== CCT-epsilon (XELAEV_18000429mg) in Xenopus laevis ==

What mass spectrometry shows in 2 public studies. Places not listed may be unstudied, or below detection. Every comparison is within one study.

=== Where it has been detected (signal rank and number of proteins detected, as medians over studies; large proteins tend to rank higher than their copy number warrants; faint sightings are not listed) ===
- oocytes: no. 280 of 5100 (1 study)
- D11 blastomere: no. 180 of 430 (1 study)

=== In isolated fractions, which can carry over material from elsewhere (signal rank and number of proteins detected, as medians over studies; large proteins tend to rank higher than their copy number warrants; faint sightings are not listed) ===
- D11 blastomere, aspirated subcellular portion: no. 240 of 1200 (1 study)